Pseudomonas putida PP_3720 – NAD(P)H quinone oxidoreductase, putative [Q88GK1]

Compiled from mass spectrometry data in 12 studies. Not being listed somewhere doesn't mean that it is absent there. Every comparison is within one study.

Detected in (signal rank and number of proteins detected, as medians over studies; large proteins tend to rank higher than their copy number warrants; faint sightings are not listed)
- cultured cells: #1100 of 2100 (11 studies, middle half 960 to 1200)

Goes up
- acetate vs glucose as carbon source — Pseudomonas putida KT2440 wild-type strain cultures — 2x (n=3)
- glucose with acetate vs glucose alone — Pseudomonas putida KT2440 wild-type strain cultures — 2.8x (n=3)
- evolved strain LSM1 vs parental strain JE3692, both in glucose minimal medium — cells of engineered Pseudomonas putida KT2440 strains — 2.8x (n=4)
- 0.5 uM PQQ vs DMSO, start-phase culture — Pseudomonas putida KT2440 cells — 1.8x (n=4)

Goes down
- p-coumarate added to D-alanine and L-malate vs D-alanine and L-malate alone — engineered Pseudomonas putida KT2440 strain grown in M9 minimal medium — 2.4x (n=3)
- isoprenol vs no isoprenol — Pseudomonas putida KT2440 strain HGL0496 cultured in M9 glucose medium — 3.5x (n=3)
- isoprenol vs no isoprenol — Pseudomonas putida KT2440 strain HGL0500 cultured in M9 glucose medium — 5x (n=3)
- isoprenol vs no isoprenol — Pseudomonas putida KT2440 strain HGL0638 cultured in M9 glucose medium — 4.5x (n=3)
- isoprenol vs no isoprenol — Pseudomonas putida KT2440 strain HGL0640 cultured in M9 glucose medium — 2.2x (n=3)
- 1 g/L isoprenol vs glucose — Pseudomonas putida KT2440 wild-type cells carrying plasmid pTE518 — 2.7x (n=2)
- 2 g/L isoprenol vs glucose — Pseudomonas putida KT2440 wild-type cells carrying plasmid pTE518 — 3x (n=2)
- 48 h vs 8 h in tubes — Pseudomonas putida KT2440 engineered strain 2595 — 3.6x (n=3)
- acetate-evolved clone vs parental strain, both grown in 100 mM acetate — genome-reduced Pseudomonas putida KT2440 SEM1.4 cells grown on acetate minimal medium — 2.3x (n=4)